**Protein abundance in the human SKOV3 ovarian cancer cell line [1-541 of 4869]**

SKOV3 is a widely used human ovarian cancer cell line, grouped here with clear cell carcinoma models. Cells were grown under standard culture conditions and lysed whole, and their proteins were digested and measured by label-free data-independent acquisition mass spectrometry. The list ranks proteins by their estimated abundance in the cell.

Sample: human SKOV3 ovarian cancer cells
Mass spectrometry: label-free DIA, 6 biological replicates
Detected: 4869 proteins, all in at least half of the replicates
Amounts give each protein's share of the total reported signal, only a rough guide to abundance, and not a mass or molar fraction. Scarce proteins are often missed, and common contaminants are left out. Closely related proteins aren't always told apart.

| gene name | share (%) |
| --- | --- |
| H2AX | 3.7 |
| POTEF/ACTB/ACTG1/… | 3.5 |
| ACTB/ACTG1 | 3.2 |
| EEF1A2 | 1.9 |
| LDHA | 1.6 |
| H4C1 | 1.6 |
| PKM | 1.2 |
| VIM | 1.2 |
| PFN1 | 0.72 |
| H1-4/H1-3/H1-2 | 0.68 |
| EEF1A1 | 0.65 |
| HSPA8 | 0.64 |
| GAPDH | 0.61 |
| ANXA2 | 0.61 |
| HSP90AB1 | 0.58 |
| TUBA1C | 0.47 |
| ALDOA | 0.45 |
| H2BC12/H2BC12L/H2BC5/… | 0.44 |
| ENO1 | 0.43 |
| TUBB4A/TUBB/TUBB4B/… | 0.41 |
| RPSA | 0.4 |
| AHNAK | 0.4 |
| PRDX1 | 0.38 |
| ANXA4 | 0.37 |
| YWHAZ | 0.37 |
| PPIA | 0.36 |
| ANXA5 | 0.36 |
| TUBB | 0.36 |
| FLNA | 0.35 |
| TMSB4X | 0.35 |
| EPPK1 | 0.33 |
| TXN | 0.33 |
| ATP5F1B | 0.3 |
| S100A10 | 0.3 |
| RPS27A | 0.29 |
| ANXA1 | 0.27 |
| CFL1 | 0.26 |
| TUBA4A/TUBA1C | 0.26 |
| LGALS1 | 0.25 |
| PRDX6 | 0.25 |
| H1-5 | 0.24 |
| GSTP1 | 0.24 |
| HNRNPA2B1 | 0.23 |
| RPS25 | 0.22 |
| RAN | 0.22 |
| MYH9 | 0.22 |
| HSPE1 | 0.22 |
| EEF2 | 0.22 |
| VPS35 | 0.21 |
| ACSL3 | 0.2 |
| LDHB | 0.2 |
| TAGLN2 | 0.19 |
| ATP5F1A | 0.19 |
| RPL27A | 0.19 |
| HSP90AA1 | 0.19 |
| G6PD | 0.18 |
| S100A2 | 0.18 |
| HNRNPA1 | 0.18 |
| FAU | 0.18 |
| VCP | 0.18 |
| HSPB1 | 0.18 |
| EEF1D | 0.17 |
| TKT | 0.17 |
| RPS18 | 0.17 |
| CAVIN1 | 0.17 |
| CALR | 0.17 |
| SLC3A2 | 0.17 |
| EEF1G | 0.17 |
| CLIC1 | 0.16 |
| RPS19 | 0.16 |
| RPL26/RPL26L1 | 0.16 |
| LASP1 | 0.16 |
| EZR | 0.16 |
| CRIP2 | 0.16 |
| HSPA9 | 0.16 |
| LRRC59 | 0.16 |
| RACK1 | 0.15 |
| MYL6 | 0.15 |
| EEF1B2 | 0.15 |
| TPM4 | 0.15 |
| CTSD | 0.15 |
| HSPD1 | 0.15 |
| AKR1B1 | 0.15 |
| STMN1 | 0.15 |
| SLC25A3 | 0.15 |
| SOD1 | 0.14 |
| NME1/NME2 | 0.14 |
| SRSF3 | 0.14 |
| RPS16 | 0.14 |
| NCL | 0.14 |
| RPS14 | 0.14 |
| RPS6 | 0.14 |
| MYL12B | 0.14 |
| MIF | 0.14 |
| H2BC26 | 0.14 |
| MAP4 | 0.13 |
| TALDO1 | 0.12 |
| PLEC | 0.12 |
| HSPA5 | 0.12 |
| ARPC4 | 0.12 |
| TPI1 | 0.12 |
| RPS9 | 0.12 |
| VAT1 | 0.12 |
| HNRNPC | 0.12 |
| VCL | 0.12 |
| ARHGDIA | 0.12 |
| RPL13A | 0.11 |
| ACTN4 | 0.11 |
| RPL13 | 0.11 |
| PGK1 | 0.11 |
| RTN4 | 0.11 |
| HSP90B1 | 0.11 |
| P4HB | 0.11 |
| CLPP | 0.11 |
| PDIA3 | 0.11 |
| CCT8 | 0.11 |
| PABPC1 | 0.11 |
| MVP | 0.11 |
| H2AC20/H2AC18 | 0.11 |
| HADHB | 0.1 |
| CLTC | 0.1 |
| GLS | 0.1 |
| RPL7A | 0.1 |
| AHNAK2 | 0.1 |
| TRIM28 | 0.1 |
| ITGA3 | 0.1 |
| CBR1 | 0.1 |
| HNRNPK | 0.1 |
| RPL7 | 0.1 |
| RPS7 | 0.1 |
| GSTO1 | 0.1 |
| RPS3 | 0.1 |
| RPL6 | 0.1 |
| PEBP1 | 0.099 |
| ACOT7 | 0.098 |
| RPL4 | 0.097 |
| NPM1 | 0.096 |
| EPS8L2 | 0.096 |
| RPS4X | 0.096 |
| DDX39A/DDX39B | 0.095 |
| NME2 | 0.094 |
| LMNA | 0.094 |
| EIF4A1 | 0.094 |
| CAPN2 | 0.093 |
| NAP1L1 | 0.093 |
| RPL17 | 0.092 |
| HSPA1A/HSPA1B | 0.092 |
| RPL30 | 0.092 |
| PTMA | 0.091 |
| THBS1 | 0.091 |
| PDXK | 0.09 |
| CMPK1 | 0.09 |
| ITGB1 | 0.089 |
| MDH2 | 0.089 |
| S100A11 | 0.088 |
| SERPINB9 | 0.088 |
| RAP1B/RAP1A | 0.086 |
| RPL23 | 0.086 |
| AHCY | 0.086 |
| PRDX5 | 0.086 |
| UBE2N | 0.085 |
| PTGES3 | 0.085 |
| HM13 | 0.085 |
| S100A4 | 0.085 |
| TLN1 | 0.084 |
| BANF1 | 0.084 |
| RPLP0 | 0.083 |
| HNRNPM | 0.082 |
| RPS15A | 0.082 |
| RAB11A/RAB11B | 0.082 |
| MSN | 0.081 |
| SUB1 | 0.081 |
| PRDX3 | 0.081 |
| RPL18 | 0.081 |
| GPI | 0.081 |
| WDR1 | 0.081 |
| HSPA1L | 0.081 |
| STIP1 | 0.079 |
| RPL15 | 0.079 |
| RPS12 | 0.079 |
| MMP3 | 0.079 |
| ACTN1 | 0.078 |
| FSCN1 | 0.078 |
| VDAC2 | 0.078 |
| FKBP1A | 0.078 |
| TAGLN | 0.077 |
| RPS13 | 0.077 |
| PCBP1 | 0.076 |
| XRCC5 | 0.075 |
| MDH1 | 0.074 |
| HNRNPD | 0.074 |
| RPL23A | 0.073 |
| H1-3 | 0.073 |
| PTGIS | 0.072 |
| NNMT | 0.072 |
| PSMA6 | 0.072 |
| CAST | 0.072 |
| PGD | 0.071 |
| PFN2 | 0.071 |
| DSTN | 0.071 |
| ST13P5 | 0.071 |
| PA2G4 | 0.071 |
| RPS21 | 0.07 |
| CSTB | 0.07 |
| RAC2/RAC3/RAC1 | 0.07 |
| AP1B1 | 0.07 |
| ESD | 0.07 |
| RPS2 | 0.069 |
| RPS28 | 0.068 |
| HNRNPU | 0.068 |
| RPS3A | 0.068 |
| GDI2 | 0.067 |
| ATP5MG | 0.067 |
| PPA2 | 0.067 |
| CAV1 | 0.067 |
| RPS8 | 0.067 |
| RPL8 | 0.066 |
| H3-7 | 0.066 |
| RPL3 | 0.066 |
| YBX1 | 0.065 |
| PPA1 | 0.065 |
| ILF2 | 0.065 |
| PPIB | 0.065 |
| SLC7A5 | 0.065 |
| DNM1L | 0.064 |
| SNRPD3 | 0.064 |
| CD70 | 0.064 |
| CORO1C | 0.063 |
| CANX | 0.063 |
| CCT3 | 0.063 |
| RABL6 | 0.063 |
| GANAB | 0.062 |
| EIF2S3 | 0.062 |
| AKR1B10 | 0.062 |
| PCNA | 0.061 |
| ATP1A1 | 0.061 |
| ACTG1 | 0.061 |
| RAB7A | 0.061 |
| OLA1 | 0.061 |
| RBBP4/RBBP7 | 0.061 |
| DDOST | 0.06 |
| SRSF7 | 0.06 |
| FBL | 0.06 |
| RPL22 | 0.06 |
| PSME1 | 0.06 |
| RPL27 | 0.06 |
| RPL14 | 0.06 |
| NQO1 | 0.059 |
| DHX9 | 0.059 |
| PGLS | 0.059 |
| TXNDC12 | 0.059 |
| HNRNPA3 | 0.059 |
| VDAC1 | 0.059 |
| RPL24 | 0.059 |
| ETF1 | 0.059 |
| SNRPD2 | 0.059 |
| CAP1 | 0.059 |
| YWHAB | 0.059 |
| RPN1 | 0.058 |
| RHOC/RHOA | 0.058 |
| SRP9 | 0.058 |
| RPL18A | 0.058 |
| RPL19 | 0.058 |
| DCDC2 | 0.058 |
| SLC35B2 | 0.058 |
| UGT1A6 | 0.058 |
| ANXA3 | 0.058 |
| IRGQ | 0.058 |
| PPP2CB/PPP2CA | 0.057 |
| PFKP | 0.057 |
| CYB5R3 | 0.057 |
| RPL34 | 0.057 |
| UBA1 | 0.057 |
| MACROH2A1 | 0.057 |
| ACTL6B/ACTL6A | 0.056 |
| RPL38 | 0.056 |
| RPL5 | 0.056 |
| MYADM | 0.056 |
| CAPZB | 0.056 |
| YWHAQ | 0.055 |
| SFPQ | 0.055 |
| EIF4H | 0.055 |
| PSMA1 | 0.055 |
| RALY | 0.055 |
| HMGB1 | 0.055 |
| PPP2R1A | 0.055 |
| HNRNPDL | 0.055 |
| SLC25A5 | 0.055 |
| RPS17 | 0.054 |
| COX4I1 | 0.054 |
| TNPO1 | 0.054 |
| FLNB | 0.054 |
| RPL9 | 0.054 |
| PGRMC1 | 0.054 |
| PSMA3 | 0.053 |
| RPS27/RPS27L | 0.053 |
| SBF1 | 0.053 |
| TIMM23 | 0.053 |
| KRT8 | 0.053 |
| PLIN3 | 0.053 |
| EIF5A | 0.053 |
| XRCC6 | 0.053 |
| PSMA7 | 0.052 |
| RPL11 | 0.052 |
| HNRNPUL2 | 0.052 |
| DARS1 | 0.052 |
| ERH | 0.051 |
| LTA4H | 0.051 |
| BSG | 0.051 |
| ACLY | 0.051 |
| PSMA2 | 0.051 |
| VPS26A | 0.051 |
| CAD | 0.051 |
| CCT6A | 0.05 |
| RPS11 | 0.05 |
| MT-CO2 | 0.05 |
| PSMC1 | 0.05 |
| PGM3 | 0.05 |
| COPA | 0.05 |
| STOML2 | 0.049 |
| DNM2 | 0.049 |
| CLTA | 0.049 |
| CNN3 | 0.049 |
| CS | 0.049 |
| ETFB | 0.048 |
| PYGB | 0.048 |
| RPL31 | 0.048 |
| ERP29 | 0.048 |
| KRT18 | 0.048 |
| PRKDC | 0.048 |
| ARHGAP1 | 0.047 |
| TUFM | 0.047 |
| SNU13 | 0.047 |
| CCT2 | 0.047 |
| RPL10 | 0.047 |
| NONO | 0.047 |
| CSE1L | 0.047 |
| GNG12 | 0.046 |
| ARPC5 | 0.046 |
| RPS5 | 0.046 |
| PSMC4 | 0.046 |
| TPD52L2 | 0.046 |
| EHD4 | 0.046 |
| CUL5 | 0.046 |
| SSB | 0.045 |
| IQGAP1 | 0.045 |
| MYO1C | 0.045 |
| ANXA11 | 0.045 |
| NACA | 0.045 |
| MTHFD1 | 0.045 |
| SLC2A1 | 0.045 |
| SERBP1 | 0.045 |
| GSR | 0.045 |
| RRBP1 | 0.045 |
| SERPINB6 | 0.044 |
| CACYBP | 0.044 |
| HNRNPH1 | 0.044 |
| PSMA4 | 0.044 |
| UGDH | 0.044 |
| CCT4 | 0.044 |
| PCBP2 | 0.044 |
| CLIC4 | 0.044 |
| YWHAG | 0.044 |
| CLTCL1/CLTC | 0.043 |
| ST13 | 0.043 |
| TXNDC5 | 0.043 |
| TCP1 | 0.043 |
| ATP5PO | 0.043 |
| PSMC2 | 0.043 |
| ANXA6 | 0.043 |
| SERPINH1 | 0.042 |
| PSMD8 | 0.042 |
| CALM1/CALM2/CALM3 | 0.042 |
| PDIA6 | 0.042 |
| RPS26 | 0.042 |
| DCTN2 | 0.042 |
| UBE2V1 | 0.042 |
| EPHX1 | 0.042 |
| SEPTIN9 | 0.042 |
| PAICS | 0.042 |
| PSMB7 | 0.042 |
| CPNE1 | 0.041 |
| JPT2 | 0.041 |
| KPNB1 | 0.041 |
| PSAT1 | 0.041 |
| PSMB6 | 0.041 |
| SRSF1 | 0.041 |
| ACAT2 | 0.041 |
| GOT2 | 0.041 |
| RPS23 | 0.041 |
| PDLIM7 | 0.041 |
| DYNC1H1 | 0.041 |
| H2AZ1/H2AZ2 | 0.041 |
| RAC3/RAC1 | 0.041 |
| KHDRBS1 | 0.041 |
| KHSRP | 0.041 |
| CPNE3 | 0.041 |
| ATIC | 0.041 |
| TXNDC17 | 0.041 |
| KARS1 | 0.041 |
| GPX4 | 0.04 |
| TPM3 | 0.04 |
| PCBP3/PCBP1/PCBP2 | 0.04 |
| SEPTIN2 | 0.04 |
| APEX1 | 0.04 |
| MCTS1 | 0.04 |
| RPL36 | 0.04 |
| RCC2 | 0.04 |
| SSR1 | 0.04 |
| ADK | 0.04 |
| PSMB1 | 0.039 |
| NUDT5 | 0.039 |
| TUBAL3/TUBA4A/TUBA1C/… | 0.039 |
| MTCH2 | 0.039 |
| GNB1 | 0.039 |
| LMNB1 | 0.039 |
| RPL10A | 0.039 |
| USP14 | 0.039 |
| RNH1 | 0.039 |
| COPB2 | 0.039 |
| COPB1 | 0.039 |
| LRPPRC | 0.039 |
| ATP5F1D | 0.039 |
| TFRC | 0.039 |
| PTBP1 | 0.039 |
| GTF2I | 0.039 |
| CALU | 0.039 |
| TUBB4B | 0.038 |
| HSPA4 | 0.038 |
| LMAN1 | 0.038 |
| ALDH7A1 | 0.038 |
| FASN | 0.038 |
| LAMP1 | 0.038 |
| PCBD1 | 0.038 |
| MAVS | 0.038 |
| CCT5 | 0.037 |
| YWHAE | 0.037 |
| CKAP4 | 0.037 |
| DDX5 | 0.037 |
| SYNCRIP | 0.037 |
| MAPK1 | 0.037 |
| PHB1 | 0.037 |
| PSMD1 | 0.037 |
| ACTR2 | 0.037 |
| UBE2M | 0.037 |
| ARPC2 | 0.037 |
| CCN1 | 0.037 |
| S100A13 | 0.037 |
| DDX3X | 0.037 |
| GLRX3 | 0.036 |
| SPTAN1 | 0.036 |
| RPL21 | 0.036 |
| PRKCSH | 0.036 |
| MAP1B | 0.036 |
| HSPA6 | 0.036 |
| DEK | 0.036 |
| HDGF | 0.036 |
| PSMA5 | 0.036 |
| FKBP3 | 0.036 |
| SNRNP70 | 0.036 |
| CDK1 | 0.035 |
| COTL1 | 0.035 |
| KIF5B | 0.035 |
| SHMT2 | 0.035 |
| LMNB2 | 0.035 |
| ANP32B | 0.035 |
| SRP14 | 0.035 |
| RUVBL1 | 0.035 |
| API5 | 0.035 |
| HMGB3 | 0.034 |
| AK2 | 0.034 |
| MYOF | 0.034 |
| FEN1 | 0.034 |
| STT3A | 0.034 |
| CTNND1 | 0.034 |
| TPM1 | 0.034 |
| RPLP2 | 0.034 |
| PFDN2 | 0.034 |
| RABL3 | 0.034 |
| BLMH | 0.034 |
| MIEN1 | 0.034 |
| TRAM1 | 0.034 |
| FABP5 | 0.034 |
| ACAT1 | 0.034 |
| SPTBN1 | 0.033 |
| GFPT1 | 0.033 |
| ARF6 | 0.033 |
| EIF6 | 0.033 |
| NIBAN2 | 0.033 |
| GNAI2 | 0.033 |
| FKBP2 | 0.033 |
| SF3B1 | 0.033 |
| DPYSL3 | 0.033 |
| SFN | 0.033 |
| HSD17B4 | 0.033 |
| PSMD14 | 0.033 |
| PSMG1 | 0.033 |
| ILF3 | 0.033 |
| RPL12 | 0.033 |
| GMPS | 0.033 |
| ANP32A | 0.033 |
| PARK7 | 0.033 |
| NARS1 | 0.033 |
| STAT1 | 0.033 |
| QPRT | 0.033 |
| MAT2A | 0.032 |
| PABPC4 | 0.032 |
| CNDP2 | 0.032 |
| RUVBL2 | 0.032 |
| RPL32 | 0.032 |
| CAND1 | 0.032 |
| SSRP1 | 0.032 |
| DBN1 | 0.032 |
| DDB1 | 0.032 |
| ATP5F1C | 0.032 |
| CUTA | 0.032 |
| PGAM1 | 0.032 |
| SET | 0.032 |
| CKAP5 | 0.032 |
| HADHA | 0.032 |
| G3BP1 | 0.032 |
| DDX17 | 0.031 |
| CAPN1 | 0.031 |
| EPB41L2 | 0.031 |
| PAFAH1B3 | 0.031 |
| CKB | 0.031 |
| RAB18 | 0.031 |
| EWSR1 | 0.031 |
| PCMT1 | 0.031 |
| MRPL12 | 0.031 |
| PPP1R2 | 0.031 |
| CTNNA1 | 0.031 |
| RCC1 | 0.031 |
| CFL2 | 0.031 |
| RAB2A/RAB2B | 0.031 |
| LAP3 | 0.031 |
| HLA-A | 0.031 |
| RAB33B | 0.031 |
| SARS1 | 0.031 |
| ADH5 | 0.031 |
| ACTR3 | 0.031 |

Histones, cytoplasmic actin, glycolytic enzymes (LDHA, PKM, GAPDH, ALDOA, ENO1) and translation factors dominate the top, as expected for a proliferating cultured line. Vimentin and several annexins (A1, A2, A4, A5) rank high, in keeping with the mesenchymal-like character of SKOV3. Elongation factor 1-alpha 2 ranks above the ubiquitous 1-alpha 1 form; this isoform is usually restricted to neurons and muscle but is often raised in ovarian tumours.